TG 48:0

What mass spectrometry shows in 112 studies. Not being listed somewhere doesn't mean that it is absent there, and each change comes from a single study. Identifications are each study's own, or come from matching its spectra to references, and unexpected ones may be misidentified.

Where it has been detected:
* blood plasma (Homo sapiens): 18 studies
* liver (Mus musculus): 10 studies
* blood plasma (Mus musculus): 8 studies
* blood serum (Homo sapiens): 5 studies
* feces (Homo sapiens): 4 studies
* subcutaneous adipose tissue (Homo sapiens): 3 studies
* heart (Mus musculus): 3 studies
* sciatic nerve (Mus musculus): 3 studies
* breast cancer cell lines (Homo sapiens): 2 studies
* kidney cancer cell lines (Homo sapiens): 2 studies
* liver cancer cell lines (Homo sapiens): 2 studies
* prostate cancer cell lines (Homo sapiens): 2 studies
* stomach cancer cell lines (Homo sapiens): 2 studies
* thyroid cancer cells (Homo sapiens): 2 studies
* urinary tract cancer cells (Homo sapiens): 2 studies
* visceral adipose tissue (Homo sapiens): 2 studies
* urine (Homo sapiens): 2 studies
* Huh-7 Lok cells (Homo sapiens): 2 studies
* liver (Homo sapiens): 2 studies
* cecal contents (Mus musculus): 2 studies
* peritoneal macrophages (Mus musculus): 2 studies
* bone marrow-derived macrophages (Mus musculus): 2 studies
* kidney (Mus musculus): 2 studies
* retina (Mus musculus): 2 studies
* skeletal muscle (Mus musculus): 2 studies
* cerebral cortex (Mus musculus): 2 studies
* lung airways (Mus musculus): 2 studies
* blood plasma (Rattus norvegicus): 2 studies
* feces (microbial community with Homo sapiens): 2 studies
* eggs (Aedes albopictus): 1 study
* blood plasma (Bos taurus): 1 study
* uterine flush (Bos taurus): 1 study
* follicular fluid (Bos taurus): 1 study
* duodenum (Canis lupus familiaris): 1 study
* ileum (Canis lupus familiaris): 1 study
* blood plasma (Canis lupus familiaris): 1 study
* head (Drosophila melanogaster): 1 study
* autonomic ganglia cancer cell lines (Homo sapiens): 1 study
* biliary tract cancer cell lines (Homo sapiens): 1 study
* bone cancer cell lines (Homo sapiens): 1 study
* central nervous system cancer cell lines (Homo sapiens): 1 study
* endometrium cancer cell lines (Homo sapiens): 1 study
* haematopoietic and lymphoid cancer cell lines (Homo sapiens): 1 study
* large intestine cancer cell lines (Homo sapiens): 1 study
* lung cancer cell lines (Homo sapiens): 1 study
* esophagus cancer cell lines (Homo sapiens): 1 study
* ovary cancer cell lines (Homo sapiens): 1 study
* pancreas cancer cell lines (Homo sapiens): 1 study
* pleura cancer cell lines (Homo sapiens): 1 study
* salivary gland cancer cell lines (Homo sapiens): 1 study
* skin cancer cell lines (Homo sapiens): 1 study
* soft tissue cancer cell lines (Homo sapiens): 1 study
* upper aerodigestive tract cancer cell lines (Homo sapiens): 1 study
* MDA-MB-468 cells (Homo sapiens): 1 study
* adipocytes (Homo sapiens): 1 study
* Huh7 cells (Homo sapiens): 1 study
* GSC 8-11 cells (Homo sapiens): 1 study
* pancreatic cyst fluid (Homo sapiens): 1 study
* skeletal muscle (Homo sapiens): 1 study
* muscle (Homo sapiens): 1 study
* AML cell lines (Homo sapiens): 1 study
* B-cell ALL cell lines (Homo sapiens): 1 study
* B-cell lymphoma cell lines (Homo sapiens): 1 study
* CML cell lines (Homo sapiens): 1 study
* Ewing sarcoma cell lines (Homo sapiens): 1 study
* T-cell ALL cell lines (Homo sapiens): 1 study
* T-cell lymphoma cell lines (Homo sapiens): 1 study
* bile duct cancer cell lines (Homo sapiens): 1 study
* chondrosarcoma cell lines (Homo sapiens): 1 study
* colorectal cancer cell lines (Homo sapiens): 1 study
* endometrial cancer cell lines (Homo sapiens): 1 study
* esophageal cancer cell lines (Homo sapiens): 1 study
* giant cell tumor cells (Homo sapiens): 1 study
* glioma cells (Homo sapiens): 1 study
* other leukemia cell lines (Homo sapiens): 1 study
* NSCLC cell lines (Homo sapiens): 1 study
* small cell lung cancer cells (Homo sapiens): 1 study
* Burkitt lymphoma cell lines (Homo sapiens): 1 study
* diffuse large B-cell lymphoma cell lines (Homo sapiens): 1 study
* Hodgkin lymphoma cell lines (Homo sapiens): 1 study
* medulloblastoma cell lines (Homo sapiens): 1 study
* melanoma cell lines (Homo sapiens): 1 study
* mesothelioma cell lines (Homo sapiens): 1 study
* multiple myeloma cells (Homo sapiens): 1 study
* neuroblastoma cell lines (Homo sapiens): 1 study
* osteosarcoma cell lines (Homo sapiens): 1 study
* ovarian cancer cell lines (Homo sapiens): 1 study
* pancreatic cancer cell lines (Homo sapiens): 1 study
* soft tissue sarcoma cells (Homo sapiens): 1 study
* upper aerodigestive cancer cells (Homo sapiens): 1 study
* K562 cells (Homo sapiens): 1 study
* tongue (Homo sapiens): 1 study
* BT-549 cells (Homo sapiens): 1 study
* CD4+ T cells (Homo sapiens): 1 study
* breast milk (Homo sapiens): 1 study
* prostate (Homo sapiens): 1 study
* 22Rv1 cells (Homo sapiens): 1 study
* BE(2) cells (Homo sapiens): 1 study
* CHLA-122 cells (Homo sapiens): 1 study
* CHLA-15 cells (Homo sapiens): 1 study
* HCT116 cells (Homo sapiens): 1 study
* brain organoids (Homo sapiens): 1 study
* intestinal lumen (Homo sapiens): 1 study
* stool (Homo sapiens): 1 study
* HEK293T cells (Homo sapiens): 1 study
* thyroid (Homo sapiens): 1 study
* hippocampus (Homo sapiens): 1 study
* aortic valve (Homo sapiens): 1 study
* frontal cortex (Homo sapiens): 1 study
* Hep3B cells (Homo sapiens): 1 study
* HT-1080 cells (Homo sapiens): 1 study
* A549 cells (Homo sapiens): 1 study
* proximal small intestine (Mus musculus): 1 study
* distal small intestine (Mus musculus): 1 study
* dorsal root ganglion (Mus musculus): 1 study
* macrophages (Mus musculus): 1 study
* epididymal adipose tissue (Mus musculus): 1 study
* cecum (Mus musculus): 1 study
* cecum (Mus musculus with Bacteroides thetaiotaomicron): 1 study
* ear skin (Mus musculus): 1 study
* heart ventricle (Mus musculus): 1 study
* MC38 tumor (Mus musculus): 1 study
* visceral adipose tissue (Mus musculus): 1 study
* feces (Mus musculus): 1 study
* CD4+ T cells (Mus musculus): 1 study
* portal vein plasma (Mus musculus): 1 study
* supraspinatus muscle (Rattus norvegicus): 1 study
* distal colon (Rattus norvegicus): 1 study
* colon (Rattus norvegicus): 1 study
* intestinal neoplasm (Rattus norvegicus): 1 study
* blood serum (Rattus norvegicus): 1 study

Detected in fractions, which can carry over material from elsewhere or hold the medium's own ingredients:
* corpus luteum, lipid droplets (Bos taurus): 1 study
* culture medium (Homo sapiens): 1 study
* skeletal muscle, mitochondria (Homo sapiens): 1 study
* frontal cortex, extracellular vesicles (Homo sapiens): 1 study
* kidney cortex, mitochondria (Rattus norvegicus): 1 study
* cultured cells, culture medium (Veillonella parvula): 1 study

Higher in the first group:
* bicuspid aortic valve tissue from male patients with fibro-calcific aortic valve disease | calcific vs mildly diseased section | 3.3-fold (n=4)
* plasma of 36-week-old non-obese diabetic (NOD) mice | diabetic (type 1 diabetes) vs non-diabetic | 3.4-fold (n=30)
* blood plasma of healthy adult volunteers | enteral nutrition diet vs omnivore diet, day 5 | 3.2-fold (n=9)
* plasma of female mice with experimental autoimmune encephalomyelitis | lauric acid-rich diet vs normal chow, both with vehicle | 2.3-fold (n=9)
* blood plasma of Ldlr-/- mice fed a high-fat diet enriched in trans unsaturated fatty acids | myriocin vs no myriocin, both on trans-unsaturated high-fat diet | 3.7-fold (n=10)
* blood plasma of adult male FVB/NJ mice | streptozotocin-induced diabetes (16 weeks) vs non-diabetic vehicle | 4.4-fold (n=6)
* human iPSC-derived brain organoids | PTEN and TP53 knockout vs wild type, both 1 month old | 1.9-fold (n=5)
* human iPSC-derived brain organoids | PTEN and TP53 knockout vs wild type, both 4 months old | 2.8-fold (n=5)
* human iPSC-derived brain organoids | PTEN, TP53, CDKN2A and CDKN2B knockout vs wild type, both 4 months old | 1.9-fold (n=5)
* dorsal root ganglia of male C57BL/6 mice | high-fat diet vs control diet, at 24 weeks | 1.8-fold (n=10)
* human HCT 116 colon carcinoma cells | outer layer of 3D spheroid vs 2D monolayer | 1.6-fold (n=4)
* left ventricle heart tissue of mice | infarct region 3 h after ischemia/reperfusion vs sham control | 8.6-fold (n=6)
* left ventricle heart tissue of mice | infarct region 24 h after ischemia/reperfusion vs sham control | 1.9-fold (n=6)
* left ventricle heart tissue of mice | infarct region 7 days after ischemia/reperfusion vs sham control | 1.9-fold (n=6)
* left ventricle heart tissue of mice | border region 3 h after ischemia/reperfusion vs sham control | 5.7-fold (n=6)
* liver of male humanized PPARa mice | PFOA vs vehicle | 2.2-fold (n=5)
* liver of adult male C57BL/6 mice | maternal high-fat diet vs maternal control diet, offspring on control diet | 4-fold (n=5)
* liver of adult male C57BL/6 mice | high-fat diet for mother and offspring vs control diet for both | 5.8-fold (n=4)

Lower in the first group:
* blood plasma of male C57BL/6 mice | high-fat diet vs control diet, at 16 weeks | 2.5-fold (n=10)
* blood plasma of male C57BL/6 mice | high-fat diet vs control diet, at 24 weeks | 2.3-fold (n=8)
* blood plasma of healthy adult volunteers | vegan diet vs omnivore diet, day 5 | 2.9-fold (n=9)
* blood plasma of Ldlr-/- mice fed a high-fat diet enriched in trans unsaturated fatty acids vs blood plasma of Ldlr-/- mice fed a high-fat diet enriched in cis unsaturated fatty acids | trans vs cis unsaturated high-fat diet | 9.9-fold (n=10)
* dorsal root ganglia of male C57BL/6 mice | diet reversal to 10% fat vs continued high-fat diet, at 24 weeks | 3.4-fold (n=10)
* ear skin of mice at 10 weeks of age | Spade vs wild type at 10 weeks | quantified only in WT 10w (n=3)
* stool of healthy adult volunteers | vegan diet vs omnivore diet | 4.9-fold (n=8)
* human Hep3B cells expressing wild-type PNPLA3 | oleic acid (24 h) vs basal medium, in wild-type PNPLA3 cells | 3.4-fold (n=12)
* human Hep3B cells expressing PNPLA3(I148M) | oleic acid (24 h) vs basal medium, in PNPLA3(I148M) cells | 2.3-fold (n=12)
* human K562 cells | 1000 nM methotrexate (24 h) vs vehicle | 2-fold (n=10)
* liver of male C57BL/6J mice | aged (112 weeks) vs young (8 weeks) | 1.9-fold (n=5)
* liver of Ldlr-/- mice | myriocin vs no myriocin, both on trans-fatty-acid high-fat diet | 1.8-fold (n=10)
* sciatic nerve of mice | db/db diabetic vs db/m control | 1.9-fold (n=10)